## Mus musculus Pygm (Glycogen phosphorylase, muscle form) [Q9WUB3]

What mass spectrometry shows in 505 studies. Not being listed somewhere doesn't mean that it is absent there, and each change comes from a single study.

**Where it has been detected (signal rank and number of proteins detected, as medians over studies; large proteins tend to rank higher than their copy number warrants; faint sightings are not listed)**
rectus femoris muscle	rank 1 of 2700 (1 study)
muscle	rank 9 of 3500 (3 studies, 6 to 18)
triceps brachii muscle	rank 8 of 2000 (1 study)
gastrocnemius muscle	rank 11 of 2300 (8 studies, middle half 8 to 17)
extensor digitorum longus muscle	rank 18 of 3400 (2 studies, 11 to 25)
skeletal muscle	rank 18 of 3000 (18 studies, middle half 10 to 24)
flexor digitorum brevis muscle	rank 16 of 1700 (1 study)
quadriceps muscle	rank 22 of 3100 (3 studies, 17 to 110)
plantaris muscle	rank 7 of 300 (1 study)
tibialis anterior muscle	rank 18 of 1900 (4 studies, 15 to 26)
diaphragm	rank 33 of 6100 (1 study)
cone photoreceptors	rank 16 of 1100 (1 study)
left atrium	rank 40 of 5300 (2 studies, 27 to 54)
right atrium	rank 42 of 5500 (2 studies, 29 to 54)
heart infarct border zone	rank 37 of 2900 (1 study)
left ventricle	rank 55 of 4600 (7 studies, 40 to 140)
right ventricle	rank 65 of 4800 (4 studies, 44 to 140)
soleus muscle	rank 71 of 2500 (8 studies, middle half 32 to 120)
heart	rank 81 of 3100 (38 studies, middle half 50 to 130)
back skin	rank 97 of 3600 (1 study)
muscle-tendon junction	rank 97 of 3400 (1 study)
heart left ventricle	rank 86 of 2500 (8 studies, middle half 70 to 91)
lens fiber cells	rank 89 of 2300 (1 study)
midbrain	rank 140 of 5100 (1 study)
embryonic heart ventricle	rank 44 of 500 (1 study)
cardiomyocytes	rank 90 of 1600 (4 studies, 72 to 200)
ventral tegmental area	rank 150 of 3200 (1 study)
mesangial cells	rank 170 of 3500 (1 study)
cardiac outflow tract	rank 230 of 6200 (1 study)
thalamus	rank 210 of 5200 (2 studies, 100 to 320)
forepaw	rank 180 of 3500 (1 study)
neural retina	rank 240 of 6200 (2 studies, 150 to 330)
glomeruli	rank 320 of 9700 (1 study)
spinal cord	rank 200 of 3300 (6 studies, 69 to 670)
bone marrow	rank 180 of 2600 (3 studies, 140 to 980)
brown adipose tissue	rank 230 of 3800 (12 studies, middle half 100 to 740)
neuroblastoma tumor	rank 330 of 8200 (2 studies, 250 to 420)
retina	rank 210 of 3000 (16 studies, middle half 100 to 380)
circle of Willis	rank 240 of 4000 (1 study)
skeletal muscle fibers	rank 160 of 1500 (3 studies, 56 to 260)
aorta	rank 300 of 3600 (5 studies, 97 to 360)
corpus callosum	rank 360 of 5100 (2 studies, 240 to 490)
kidney glomerulus	rank 480 of 8800 (1 study)
thoracic aorta	rank 360 of 4400 (2 studies, 220 to 510)
aortic arch	rank 230 of 1700 (3 studies, 230 to 340)
prefrontal cortex	rank 440 of 5600 (4 studies, 310 to 1300)
tendon	rank 340 of 3000 (2 studies, 91 to 590)
muscle stem cells	rank 490 of 5900 (2 studies, 370 to 600)
cerebellum	rank 380 of 3600 (11 studies, middle half 270 to 480)
brain	rank 440 of 4700 (40 studies, middle half 230 to 650)
Y1 cells	rank 380 of 3400 (1 study)
blood plasma (Mus musculus with Candida albicans)	rank 140 of 450 (1 study)
subcutaneous white adipose tissue	rank 540 of 6100 (3 studies, 270 to 610)
mammary xenograft tumor (Homo sapiens with Mus musculus)	rank 650 of 8100 (1 study)
cerebral cortex	rank 500 of 4500 (15 studies, middle half 310 to 750)
ventral mesencephalon	rank 280 of 1500 (1 study)
pancreatic epithelial cells	rank 560 of 5400 (1 study)
glomerulus	rank 500 of 4200 (3 studies, 450 to 3100)
colon (Mus musculus with Citrobacter rodentium)	rank 550 of 4700 (1 study)
lung	rank 600 of 5700 (17 studies, middle half 330 to 1100)
testis	rank 730 of 7800 (4 studies, 560 to 3100)
synovial fluid	rank 360 of 2000 (1 study)
thymus	rank 760 of 7900 (2 studies, 300 to 1200)
peripheral nerve	rank 460 of 2900 (1 study)
forebrain	rank 590 of 4700 (2 studies, 58 to 1100)
middle cerebral artery	rank 290 of 1100 (1 study)
C2C12 myotubes	rank 550 of 3800 (3 studies, 520 to 1400)
carotid artery	rank 160 of 300 (1 study)
pelvis	rank 720 of 6100 (1 study)
spinal cord neural stem cells	rank 690 of 5400 (1 study)
striatum	rank 740 of 5400 (8 studies, middle half 420 to 1400)
hypothalamus	rank 630 of 3900 (9 studies, middle half 520 to 890)
superior mesenteric artery	rank 500 of 2400 (1 study)
medial forebrain bundle	rank 390 of 1500 (1 study)
hippocampus	rank 670 of 4200 (44 studies, middle half 490 to 950)
small mesenteric artery	rank 340 of 1100 (1 study)
cornea	rank 370 of 1100 (1 study)
glomerular endothelial cells	rank 700 of 4000 (1 study)
skin	rank 600 of 2600 (4 studies, 300 to 1700)
brain endothelial cells	rank 840 of 4900 (4 studies, 620 to 1200)
aortic root	rank 600 of 2400 (1 study)
cerebrospinal fluid	rank 520 of 1800 (5 studies, 250 to 690)
frontal cortex	rank 790 of 4200 (3 studies, 590 to 1100)
olfactory bulb	rank 780 of 3600 (3 studies, 580 to 1000)
motor cortex	rank 600 of 2100 (1 study)
sciatic nerve	rank 980 of 5500 (6 studies, 140 to 1600)
stomach	rank 1100 of 7400 (2 studies, 400 to 1900)
spleen	rank 1300 of 8200 (6 studies, 290 to 2900)
prostate	rank 780 of 3100 (2 studies, 360 to 1200)
cortex	rank 840 of 3400 (4 studies, 610 to 3700)
blood plasma	rank 420 of 840 (9 studies, middle half 210 to 500)
medial prefrontal cortex	rank 730 of 2400 (1 study)
brainstem	rank 900 of 3300 (1 study)
caudate putamen	rank 620 of 1500 (1 study)
hippocampal CA pyramidal cell layer	rank 1000 of 3800 (1 study)
forearm bone	rank 1400 of 6400 (1 study)
cytotoxic T cells	rank 1500 of 6800 (3 studies, 1300 to 1600)
ear dermis	rank 800 of 2000 (1 study)
adipose tissue	rank 1500 of 6500 (1 study)
cancer-associated fibroblasts	rank 1400 of 5500 (1 study)
pancreas	rank 1600 of 7000 (3 studies, 1000 to 4700)
visceral adipose tissue	rank 1500 of 6300 (2 studies, 540 to 2500)
nucleus accumbens	rank 770 of 1500 (3 studies, 510 to 910)
sperm	rank 1400 of 4200 (1 study)
liver	rank 1600 of 5600 (43 studies, middle half 630 to 3200)
activated B cells	rank 1900 of 7800 (2 studies, 1800 to 2000)
kidney	rank 1700 of 5800 (16 studies, middle half 1300 to 2200)
femur	rank 1400 of 3700 (2 studies, 660 to 2100)
cortical neurons	rank 1700 of 5500 (3 studies, 450 to 3500)
podocytes	rank 1300 of 3500 (1 study)
cortical GFP-negative cells	rank 1400 of 3900 (2 studies, 1000 to 1800)
subcutaneous adipose tissue	rank 1800 of 6200 (2 studies, 640 to 2900)
dorsal root ganglion	rank 2100 of 7900 (3 studies, 150 to 2200)
colon	rank 1600 of 4400 (8 studies, middle half 550 to 1900)
back skin dermis	rank 1000 of 1900 (1 study)
nucleus pulposus	rank 1600 of 4300 (1 study)
ovary	rank 2100 of 6900 (2 studies, 1000 to 3100)
spinal cord stem cell cultures	rank 1800 of 4900 (1 study)
primary myoblasts	rank 1800 of 5000 (2 studies, 1600 to 2000)
microglia	rank 2000 of 6100 (8 studies, middle half 1400 to 2600)
epididymal white adipose tissue	rank 1800 of 4800 (3 studies, 910 to 1900)
dentate gyrus	rank 1600 of 3800 (2 studies, 1000 to 2300)
lung tumor	rank 2000 of 5000 (2 studies, 1800 to 2100)
cecum	rank 1800 of 4200 (1 study)
small intestine	rank 2400 of 6900 (1 study)
intestine	rank 2300 of 6200 (2 studies, 1700 to 3000)
liver endothelial cells	rank 1900 of 4100 (1 study)
CGR8 cells	rank 2400 of 6000 (1 study)
paw skin	rank 2700 of 6900 (2 studies, 410 to 4900)
liver sinusoidal endothelial cells	rank 2600 of 6500 (1 study)
jejunum	rank 2400 of 5400 (3 studies, 750 to 4000)
astrocytes	rank 2700 of 6800 (2 studies, 310 to 5100)
alveolar type 2 cells	rank 2100 of 3700 (1 study)
IMG microglial cells	rank 3100 of 8300 (1 study)
CD8+ T cells	rank 3000 of 7100 (3 studies, 480 to 4000)
forebrain excitatory neurons	rank 2400 of 4700 (1 study)
kidney tubules	rank 2900 of 6100 (2 studies, 2800 to 3000)
calvaria	rank 2600 of 4600 (1 study)
bone marrow inflammatory monocytes	rank 3200 of 6700 (1 study)
submandibular gland	rank 2400 of 3600 (1 study)
inhibitory forebrain neurons	rank 2500 of 3800 (1 study)
hippocampal neurons	rank 3500 of 7300 (2 studies, 2500 to 4500)
spermatogonia	rank 3600 of 7300 (1 study)
Th2 cells	rank 3600 of 7100 (1 study)
proximal colon	rank 3300 of 5900 (1 study)
distal colon	rank 3300 of 6000 (1 study)
pluripotent stem cells	rank 3800 of 7000 (1 study)
cultured microglia	rank 3900 of 7000 (1 study)
hippocampal graft (Homo sapiens with Mus musculus)	rank 4200 of 7600 (1 study)
ileum	rank 3800 of 6100 (1 study)
embryonic fibroblasts	rank 4100 of 6900 (3 studies, 2100 to 5300)
spinal cord macrophages	rank 5200 of 8400 (1 study)
somites	rank 5100 of 7800 (1 study)
anterior presomitic mesoderm	rank 5200 of 7800 (1 study)
posterior presomitic mesoderm	rank 5000 of 7400 (1 study)

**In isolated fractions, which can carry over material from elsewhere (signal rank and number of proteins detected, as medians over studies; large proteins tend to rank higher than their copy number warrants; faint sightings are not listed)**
gastrocnemius muscle, soluble fraction	rank 2 of 4300 (1 study)
skeletal muscle, cytosol	rank 2 of 1500 (1 study)
skeletal muscle, soluble fraction	rank 10 of 3100 (1 study)
skeletal muscle, myofibrillar fraction	rank 11 of 1100 (1 study)
triceps brachii muscle, myofibrillar fraction	rank 10 of 460 (1 study)
triceps brachii muscle, soluble fraction	rank 13 of 720 (1 study)
skeletal muscle, insoluble fraction	rank 28 of 1800 (1 study)
heart left ventricle, soluble fraction	rank 42 of 3800 (1 study)
skeletal muscle, integral membranes	rank 23 of 1100 (1 study)
primary myoblasts, cytoplasm	rank 93 of 3800 (1 study)
heart, decellularized extracellular matrix	rank 86 of 2600 (1 study)
brain, synaptic vesicles	rank 100 of 3100 (1 study)
cortical neurons, membranes	rank 150 of 1900 (1 study)
heart, membranes	rank 220 of 3800 (2 studies, 62 to 380)
blood plasma, extracellular vesicles	rank 150 of 1500 (1 study)
retina, membranes	rank 270 of 4200 (1 study)
retina outer nuclear layer, outer nuclear layer	rank 270 of 3200 (1 study)
cerebellar neurons, axons	rank 170 of 1100 (1 study)
heart, integral membranes	rank 170 of 1100 (1 study)
retina photoreceptor segments, photoreceptor segments	rank 280 of 3000 (1 study)
brain, synaptoneurosomes	rank 340 of 4300 (1 study)
spinal cord, insoluble fraction	rank 340 of 3800 (1 study)
brain, membranes	rank 350 of 3900 (3 studies, 280 to 970)
cerebral cortex, synaptoneurosomes	rank 430 of 5500 (2 studies, 180 to 680)
heart, mitochondria	rank 240 of 1700 (5 studies, 210 to 480)
striatum, synaptosomes	rank 520 of 7800 (1 study)
lung, nuclear extract	rank 580 of 7400 (1 study)
lung, extracellular vesicles	rank 400 of 3600 (1 study)
cultured cancer cell lines, extracellular vesicles	rank 270 of 1400 (1 study)
C2C12 myotubes, culture medium	rank 280 of 1200 (1 study)
tail tendon, high salt/SDS extract	rank 300 of 1100 (1 study)
cerebral cortex, synaptosomes	rank 800 of 8100 (1 study)
brain, mitochondria	rank 470 of 2700 (2 studies, 420 to 530)
synaptosomes	rank 510 of 3000 (1 study)
hippocampus, cytosol	rank 830 of 7800 (1 study)
cerebral cortex, cytosol	rank 880 of 8200 (1 study)
brain, extracellular vesicles	rank 450 of 2100 (3 studies, 190 to 490)
hippocampus, synaptosomes	rank 640 of 4000 (4 studies, 530 to 1300)
brain microvessels, microvascular fragments	rank 1100 of 9100 (1 study)
inferior colliculus, synaptosome-enriched P2 fraction	rank 780 of 4700 (1 study)
brain and spinal cord, myelin	rank 830 of 4400 (1 study)
hippocampus, P2 membrane fraction	rank 680 of 2900 (1 study)
hippocampus, FACS-sorted mossy fiber synaptosomes	rank 650 of 2400 (1 study)
bone marrow, cytoplasm	rank 1400 of 8000 (1 study)

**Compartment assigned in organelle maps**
cytoplasm	liver

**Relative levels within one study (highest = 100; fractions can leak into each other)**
mesangial cells 100, glomerular endothelial cells 18, podocytes 8
skeletal muscle 100, heart 25, liver 19, lung 18, down to spleen 14
brain 100, kidney 26, liver 23
microglia 100, cultured microglia 24
brain 100, kidney 22, liver 19
skeletal muscle 100, heart 15, bone marrow 4, brain 1, down to small intestine 1
sciatic nerve 100, dorsal spinal cord 69, paw skin 49, dorsal root ganglion 6
cerebellum 100, tectum 93, striatum 50, hippocampus 46, down to frontal cortex 41
cone photoreceptors 100, retina 35

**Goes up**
5 days after Trypanosoma brucei brucei infection vs before infection, in haptoglobin-knockout mice [blood plasma of haptoglobin-knockout mice]: 5.6-fold (n=4)
GATA-2 -77 enhancer mutant vs wild type [FACS-sorted blood progenitor cells from mice]: 1.7-fold (n=3)
tibia surgery (6 h) vs saline control [extracellular vesicles isolated from serum of adult male C57BL/6 mice]: 3.1-fold (n=5)
aged vs postnatal day 25 [brain of mice]: 2-fold (n=3)
4 weeks vs 1 week of age [brain of C57BL/6J mice]: 4.3-fold (n=9)
4 weeks vs 1 week of age [liver of C57BL/6J mice]: 2.8-fold (n=10)
hepatocyte-specific Atg7 knockout vs control [cytoplasmic fraction of livers from 3-month-old C57BL/6 mice]: 5.4-fold
hepatocyte Atg7 knockout with p62 S351A vs control [cytoplasmic fraction of livers from 3-month-old C57BL/6 mice]: 5-fold

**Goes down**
angiotensin II infusion vs saline [aorta segments of adult male Apoe-/- mice]: 2.2-fold (n=48)
angiotensin II infusion vs saline [aorta segments of adult male Ldlr-/- mice]: 2.4-fold (n=48)
high-fat diet vs regular chow diet, 3 months [aorta of Ldlr-deficient mice]: 1.5-fold (n=4)
high-fat diet vs regular chow diet, 6 months [aorta of Ldlr-deficient mice]: 1.6-fold (n=4)
activated vs naive [primary B cells from mouse lymph nodes]: 2.6-fold (n=3)
anti-CD40 + IL-4 (40 h) vs naive [B cells purified from lymph nodes of adult C57BL/6 mice]: 1.8-fold (n=3)
anti-IgM + anti-CD40 (40 h) vs naive [B cells purified from lymph nodes of adult C57BL/6 mice]: 1.7-fold (n=3)
anti-IgM + anti-CD40 + IL-4 (40 h) vs naive [B cells purified from lymph nodes of adult C57BL/6 mice]: 1.8-fold (n=3)
anti-IgM + IL-4 (40 h) vs naive [B cells purified from lymph nodes of adult C57BL/6 mice]: 2-fold (n=3)
sorafenib vs DMSO [C2C12 mouse myotubes]: 4.3-fold (n=3)
CD3/CD28 activation for 48 h vs non-stimulated, empty vector [primary CD4+ T cells from mice transduced with an empty vector]: 1.9-fold (n=4)
late G1 (high phospho-Rb) vs G0/early G1 (low phospho-Rb) [activated OT-1 CD8 T cells expanded in culture from mouse lymph nodes, fixed and sorted by cell cycle phase]: 1.5-fold (n=3)
CD3/CD28 stimulation for 48 h vs not stimulated, Foxk1 knockout [CD8+ T cells from wild-type mice]: 2.1-fold (n=4)
COX10 knockout vs wild type [gastrocnemius muscle of adult male mice]: 3.5-fold (n=3)
Bud23 knockout (Mck-Cre) vs Cre-negative littermate control [hearts of 26-day-old Bud23 fl/fl mice]: 1.6-fold (n=3)
Ant1 knockout vs wild type [hearts of C57BL/6J mice]: 2-fold (n=3)
Barth syndrome model vs wild type, both given solvent [heart tissue of mice]: 3.1-fold (n=3)
Rbm20-R636Q homozygous (DCM) vs wild type, both given PBS [hearts of mice]: 1.3-fold (n=4)
CMTR1 conditional knockout (Emx1-Cre) vs wild type [hippocampus of 10-week-old male mice]: 1.4-fold (n=4)
Kdm5b knockout pool vs wild type, both with 50 mM ethanol for 24 h [immortalized adult-derived mouse microglial (IMG) cells]: 1.5-fold (n=3)
wild-type Citrobacter rodentium infection vs uninfected [intestinal epithelial cells isolated from the colon of mice]: 2.7-fold (n=2)
MYC-driven hepatocellular carcinoma (MYC on) vs normal liver (MYC off) [liver of LAP-tTA/tetO-MYC mice]: 2.2-fold (n=9)
lanifibranor (30 mg/kg, 21 days) vs vehicle [liver of female Lal-/- (lysosomal acid lipase-deficient) mice]: 1.7-fold (n=4)
Pkp2 conditional knockout vs control [right ventricle of mice]: 1.6-fold (n=5)
hypergravity (3 g) vs normal gravity (1 g) [soleus muscle of adult male C57BL/6J mice]: 1.9-fold (n=5)
smooth muscle-specific LRP1 knockout vs wild type [superior mesenteric artery of 14-week-old mice]: 2-fold (n=4)
high-fat diet vs control diet [visceral white adipose tissue of adult male C57BL/6 mice]: 2.2-fold (n=6)

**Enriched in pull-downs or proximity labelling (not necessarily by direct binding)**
anti-RBM5 mouse antibody pull-down vs no-antibody control, wild type [brain tissue of wild-type and R6/2 Huntington's disease model mice, co-immunoprecipitation]: quantified only in WT RBM5 mouse Ab (n=4)
Advillin-Cre TurboID vs Cre-negative control, both given biotin water [streptavidin pull-downs from L3-L5 dorsal root ganglia of adult mice fed biotin water]: quantified only in TurboID neurons (n=8)
LysoTag lysosome IP vs mock IP [anti-HA pull-downs from homozygous VPS35 D620N knock-in mouse embryonic fibroblasts]: 9-fold (n=6)

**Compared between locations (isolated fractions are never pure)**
brain capillary fraction vs whole brain lysate [Mus musculus]: 1.9-fold lower (n=4)
isolated brain endothelial cells vs full brain tissue [Mus musculus]: 2.1-fold lower (n=4)
cerebellum vs frontal cortex [Mus musculus]: 2.3-fold higher (n=8)
GFP-positive interneurons vs GFP-negative cells, both sham [Mus musculus]: 2.6-fold lower (n=6)
dentate gyrus granule cells vs CA pyramidal cells [Mus musculus]: 12-fold lower (n=2)
dorsal spinal cord vs dorsal root ganglia [Mus musculus]: 11-fold higher (n=6)
heart vs skeletal muscle [Mus musculus]: 3.9-fold lower (n=4)
kidney vs brain [Mus musculus]: 3.9-fold lower (n=2)
kidney vs brain [Mus musculus]: 4.5-fold lower (n=2)
kidney vs liver, ZT4 [Mus musculus nuclear extract]: 1.5-fold lower (n=3)
liver vs brain [Mus musculus]: 4.4-fold lower (n=2)
liver vs brain [Mus musculus]: 5.3-fold lower (n=2)
lung vs liver, ZT7 [Mus musculus nuclear extract]: 3.6-fold higher (n=3)
mesangial cells vs endothelial cells [Mus musculus]: 5.3-fold higher (n=5)
podocytes vs endothelial cells [Mus musculus]: 2.4-fold lower (n=5)
right atrium vs right ventricle [heart tissue of mice]: 1.6-fold lower (n=3)
type IIb vs type I fibers [myosin-heavy-chain-immunolabeled, laser-microdissected skeletal muscle fibers from soleus and tibialis anterior of wild-type mice]: 3.2-fold higher (n=15)
type IIx vs type I fibers [myosin-heavy-chain-immunolabeled, laser-microdissected skeletal muscle fibers from soleus and tibialis anterior of wild-type mice]: 2.1-fold higher (n=13)

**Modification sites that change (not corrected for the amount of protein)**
K333 ubiquitylation (GlyGly on lysine) (Q9WUB3): MuRF1 overexpression vs empty vector control [tibialis anterior muscle of adult C57BL/6 mice electroporated with plasmid]: 1.9-fold higher (n=4)